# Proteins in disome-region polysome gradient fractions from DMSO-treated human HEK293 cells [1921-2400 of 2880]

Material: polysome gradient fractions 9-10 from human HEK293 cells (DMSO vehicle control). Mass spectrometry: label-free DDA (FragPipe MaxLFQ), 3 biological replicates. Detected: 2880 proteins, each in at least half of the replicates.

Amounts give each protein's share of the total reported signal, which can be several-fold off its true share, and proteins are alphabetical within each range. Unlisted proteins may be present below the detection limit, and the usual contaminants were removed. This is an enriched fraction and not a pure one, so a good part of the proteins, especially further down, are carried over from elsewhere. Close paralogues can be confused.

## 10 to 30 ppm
gene	protein_id
ABCD1	P33897
ABCF3	Q9NUQ8
ACADM	P11310
ACO2	Q99798
ACTR5	Q9H9F9
ADSL	P30566
AGO3	Q9H9G7
AGPAT4	Q9NRZ5
AGPS	O00116
AHNAK	Q09666
AKAP13	Q12802
AKR1B1	P15121
ALDH1B1	P30837
ALDH2	P05091
ALDH7A1	P49419
ALDH9A1	P49189
ANKRD52	Q8NB46
ANP32B	Q92688
ANXA1	P04083
ANXA6	P08133
APEX1	P27695
API5	Q9BZZ5
APLP2	Q06481
APOBEC3F	Q8IUX4
APRT	P07741
ARMC5	Q96C12
ARMCX2	Q7L311
ASH1L	Q9NR48
ASH2L	Q9UBL3
ATP5PD	O75947
BAX	Q07812
BRAT1	Q6PJG6
BRD1	O95696
BRD7	Q9NPI1
BRI3	O95415
BTF3L4	Q96K17
C17orf75	Q9HAS0
C2CD5	Q86YS7
CAAP1	Q9H8G2
CACYBP	Q9HB71
CAMSAP3	Q9P1Y5
CARM1	Q86X55
CBX4	O00257
CCDC22	O60826
CCDC8	Q9H0W5
CDC42	P60953
CDC45	O75419
CDC7	O00311
CDCA2	Q69YH5
CENPM	Q9NSP4
CENPV	Q7Z7K6
CHCHD2P9	Q5T1J5
CHD7	Q9P2D1
CHLSN	Q9BRJ6
CIAO2B	Q9Y3D0
CKAP2	Q8WWK9
CKMT1A	P12532
CNBP	P62633
COG2	Q14746
COG3	Q96JB2
COG4	Q9H9E3
COPS4	Q9BT78
COPS6	Q7L5N1
COPS7A	Q9UBW8
COPZ1	P61923
COX11	Q9Y6N1
COX4I1	P13073
COX5A	P20674
COX5B	P10606
CPNE1	Q99829
CPSF3	Q9UKF6
CPSF4	O95639
CPSF6	Q16630
CPSF7	Q8N684
CPT2	P23786
CTNNB1	P35222
CTTN	Q14247
DAD1	P61803
DBNL	Q9UJU6
DCDC2	Q9UHG0
DDT	P30046
DDX11	Q96FC9
DDX19B	Q9UMR2
DDX49	Q9Y6V7
DDX51	Q8N8A6
DENND4A	Q7Z401
DEPDC1	Q5TB30
DGAT1	O75907
DHX33	Q9H6R0
DHX34	Q14147
DMXL2	Q8TDJ6
DNA2	P51530
DNM2	P50570
DOCK1	Q14185
DOCK7	Q96N67
DPYSL3	Q14195
DROSHA	Q9NRR4
DSCC1	Q9BVC3
DTNB	O60941
DTX3L	Q8TDB6
ECH1	Q13011
ECI2	O75521
EDC3	Q96F86
EIF2A	Q9BY44
EIF2AK4	Q9P2K8
EIF4A2	Q14240
EIF4B	P23588
EIF4G3	O43432
EIF5	P55010
ELP3	Q9H9T3
EP400	Q96L91
EPB41L2	O43491
EPB41L3	Q9Y2J2
EPHX4	Q8IUS5
ERCC3	P19447
ETFB	P38117
FAM8A1	Q9UBU6
FARSB	Q9NSD9
FASTKD3	Q14CZ7
FBN2	P35556
FBXL19	Q6PCT2
FECH	P22830
FHL1	Q13642
FKBP8	Q14318
FLT1	P17948
FMC1	Q96HJ9
FOXK2	Q01167
FOXRED1	Q96CU9
GADD45GIP1	Q8TAE8
GLMN	Q92990
GLS	O94925
GMPS	P49915
GPR180	Q86V85
GRSF1	Q12849
GTPBP1	O00178
HADH	Q16836
HAT1	O14929
HDGF	P51858
HEATR5A	Q86XA9
HLA-B	P01889
HMGB1	P09429
HMGCS1	Q01581
HNRNPA3	P51991
HNRNPUL2	Q1KMD3
HPRT1	P00492
HSPA2	P54652
HSPA4L	O95757
HYOU1	Q9Y4L1
IARS2	Q9NSE4
IFT57	Q9NWB7
IK	Q13123
ILK	Q13418
IMPDH2	P12268
INCENP	Q9NQS7
INO80D	Q53TQ3
INTS6	Q9UL03
ISOC1	Q96CN7
IST1	P53990
ISY1	Q9ULR0
ITGB1	P05556
ITPA	Q9BY32
ITPRIP	Q8IWB1
KCTD12	Q96CX2
KCTD20	Q7Z5Y7
KIF23	Q02241
KIF3A	Q9Y496
KLC4	Q9NSK0
KPNA3	O00505
L2HGDH	Q9H9P8
LAMTOR3	Q9UHA4
LCLAT1	Q6UWP7
LEMD2	Q8NC56
LEO1	Q8WVC0
LETMD1	Q6P1Q0
LIG3	P49916
LRBA	P50851
LSM14A	Q8ND56
MAD2L1	Q13257
MAP1B	P46821
MAPK7	Q13164
MARK3	P27448
MAT2B	Q9NZL9
MBTPS2	O43462
MCCC2	Q9HCC0
MCRS1	Q96EZ8
MED14	O60244
METAP2	P50579
METTL15	A6NJ78
MICU2	Q8IYU8
MINK1	Q8N4C8
MLEC	Q14165
MMS22L	Q6ZRQ5
MPDU1	O75352
MPV17L2	Q567V2
MRPL30	Q8TCC3
MRPL47	Q9HD33
MRPS10	P82664
MRPS21	P82921
MSN	P26038
MTA3	Q9BTC8
MTBP	Q96DY7
MTCH2	Q9Y6C9
MTF2	Q9Y483
MTFP1	Q9UDX5
MTO1	Q9Y2Z2
MTX3	Q5HYI7
NAA40	Q86UY6
NAXE	Q8NCW5
NBN	O60934
NCAPH2	Q6IBW4
NCBP2	P52298
NCKAP1	Q9Y2A7
NDC80	O14777
NDRG1	Q92597
NDUFA8	P51970
NDUFB4	O95168
NEDD4L	Q96PU5
NEFM	P07197
NEK6	Q9HC98
NELFB	Q8WX92
NGLY1	Q96IV0
NIPSNAP2	O75323
NISCH	Q9Y2I1
NME7	Q9Y5B8
NOA1	Q8NC60
NPM3	O75607
NR3C1	P04150
NSD2	O96028
NUP153	P49790
NUP35	Q8NFH5
NUP50	Q9UKX7
NUP58	Q9BVL2
NUP85	Q9BW27
NVL	O15381
NYNRIN	Q9P2P1
OGDH	Q02218
OLA1	Q9NTK5
OSBPL6	Q9BZF3
OTULINL	Q9NUU6
PAK2	Q13177
PARD3	Q8TEW0
PCMT1	P22061
PCNT	O95613
PCSK6	P29122
PDE12	Q6L8Q7
PEX16	Q9Y5Y5
PGRMC2	O15173
PIGA	P37287
PIGG	Q5H8A4
PIGK	Q92643
PIGS	Q96S52
PIGU	Q9H490
PIK3C3	Q8NEB9
PIK3R3	Q92569
PKN3	Q6P5Z2
PLAA	Q9Y263
PLEKHH3	Q7Z736
PLOD2	O00469
PLXNB2	O15031
PNP	P00491
POLD2	P49005
POLD3	Q15054
POLDIP2	Q9Y2S7
POLR1E	Q9GZS1
POLR2C	P19387
POLR3D	P05423
POM121C	A8CG34
PPAT	Q06203
PPHLN1	Q8NEY8
PPIL2	Q13356
PPM1G	O15355
PPME1	Q9Y570
PPP2R2A	P63151
PPP6R2	O75170
PRCC	Q92733
PRKAB2	O43741
PRKAR1A	P10644
PRKAR2A	P13861
PRP4K	Q13523
PRPSAP1	Q14558
PRR11	Q96HE9
PRRC2A	P48634
PSIP1	O75475
PTBP3	O95758
PTDSS2	Q9BVG9
PTGR3	Q8N4Q0
PTMA	P06454
PTPN12	Q05209
PTPN14	Q15678
PYGB	P11216
RAB10	P61026
RAB3GAP2	Q9H2M9
RACGAP1	Q9H0H5
RAD54B	Q9Y620
RANBP6	O60518
RAP1BL	A6NIZ1
RAPGEF6	Q8TEU7
RAVER1	Q8IY67
RB1	P06400
RBM41	Q96IZ5
RBX1	P62877
RCC1	P18754
RCC1L	Q96I51
RDH11	Q8TC12
RELCH	Q9P260
RHOBTB3	O94955
RHOT1	Q8IXI2
RNF126	Q9BV68
RNF170	Q96K19
RNH1	P13489
RPA2	P15927
RPRD1B	Q9NQG5
RPUSD3	Q6P087
RRM1	P23921
RRP7A	Q9Y3A4
S100A8	P05109
SAFB2	Q14151
SAR1A	Q9NR31
SBF1	O95248
SBNO1	A3KN83
SCD	O00767
SCD5	Q86SK9
SCRIB	Q14160
SDF4	Q9BRK5
SEC22A	Q96IW7
SEC23A	Q15436
SEC61A2	Q9H9S3
SEC61B	P60468
SEH1L	Q96EE3
SENP2	Q9HC62
SETD2	Q9BYW2
SETX	Q7Z333
SF1	Q15637
SGPL1	O95470
SKA1	Q96BD8
SLC12A2	P55011
SLC25A20	O43772
SLC25A21	Q9BQT8
SLC25A40	Q8TBP6
SLC2A1	P11166
SLU7	O95391
SLX9	Q9NSI2
SMAD2	Q15796
SMAD5	Q99717
SMARCA1	P28370
SMARCA2	P51531
SMARCAL1	Q9NZC9
SMARCD2	Q92925
SMG8	Q8ND04
SNAP47	Q5SQN1
SNU13	P55769
SNX33	Q8WV41
SOAT1	P35610
SPATS2L	Q9NUQ6
SPEN	Q96T58
SPICE1	Q8N0Z3
SPTLC2	O15270
STAT3	P40763
STING1	Q86WV6
STK26	Q9P289
STT3B	Q8TCJ2
STX18	Q9P2W9
STXBP3	O00186
SUB1	P53999
SUGT1	Q9Y2Z0
SUN1	O94901
SUPT3H	O75486
SUPT7L	O94864
TAF9B	Q9HBM6
TALDO1	P37837
TANC1	Q9C0D5
TANGO6	Q9C0B7
TAP1	Q03518
TBK1	Q9UHD2
THOC2	Q8NI27
THOC3	Q96J01
TIMM17B	O60830
TIMM44	O43615
TIMMDC1	Q9NPL8
TLN1	Q9Y490
TM9SF2	Q99805
TMEM115	Q12893
TMEM120B	A0PK00
TMEM126B	Q8IUX1
TMEM131	Q92545
TMEM259	Q4ZIN3
TMEM39B	Q9GZU3
TMUB1	Q9BVT8
TOE1	Q96GM8
TOP1	P11387
TOP2B	Q02880
TOR1AIP2	Q8NFQ8
TPT1	P13693
TRMT112	Q9UI30
TSR3	Q9UJK0
TSSC4	Q9Y5U2
TTC28	Q96AY4
TTI2	Q6NXR4
TTLL12	Q14166
TUBGCP5	Q96RT8
TXNRD2	Q9NNW7
TYK2	P29597
U2AF1	Q01081
UBA2	Q9UBT2
UBA52	P62987
UBE3B	Q7Z3V4
UBE4A	Q14139
UBN2	Q6ZU65
UFD1	Q92890
UHRF1	Q96T88
UPF2	Q9HAU5
UQCRFS1P1	P0C7P4
USP10	Q14694
USP14	P54578
USP39	Q53GS9
USP48	Q86UV5
USP5	P45974
USP54	Q70EL1
VAMP3	Q15836
VARS2	Q5ST30
VPS8	Q8N3P4
WARS1	P23381
WASHC4	Q2M389
WASHC5	Q12768
WDR19	Q8NEZ3
WDR24	Q96S15
WDR35	Q9P2L0
WDR36	Q8NI36
WDR41	Q9HAD4
WDR48	Q8TAF3
WDR59	Q6PJI9
WDR76	Q9H967
WRAP73	Q9P2S5
WRN	Q14191
XRCC3	O43542
YEATS2	Q9ULM3
YEATS4	O95619
YY1	P25490
ZC3H14	Q6PJT7
ZCCHC8	Q6NZY4
ZFP62	Q8NB50
ZMYM2	Q9UBW7
ZNF281	Q9Y2X9
ZNF324	O75467
ZNF451	Q9Y4E5
ZNF462	Q96JM2
ZNF592	Q92610
ZNF724	A8MTY0
ZNF845	Q96IR2
ZNG1F	Q4V339
ZNHIT6	Q9NWK9
ZSWIM8	A7E2V4

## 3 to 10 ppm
gene_name	accession
ANKFY1	Q9P2R3
ANKHD1	Q8IWZ3
ARHGAP1	Q07960
ARVCF	O00192
BCCIP	Q9P287
BUB1B	O60566
CCNB2	O95067
CEP170	Q5SW79
CHORDC1	Q9UHD1
CTBP2	P56545
DPYSL2	Q16555
EPB41L4B	Q9H329
EVI5	O60447
HNRNPLL	Q8WVV9
JAK1	P23458
LTA4H	P09960
MRPL32	Q9BYC8
NDUFA2	O43678
NSDHL	Q15738
PANK4	Q9NVE7
PARVB	Q9HBI1
PNPT1	Q8TCS8
PPA2	Q9H2U2
SGO2	Q562F6
TTC7B	Q86TV6
UCKL1	Q9NWZ5
UTP11	Q9Y3A2
WDR3	Q9UNX4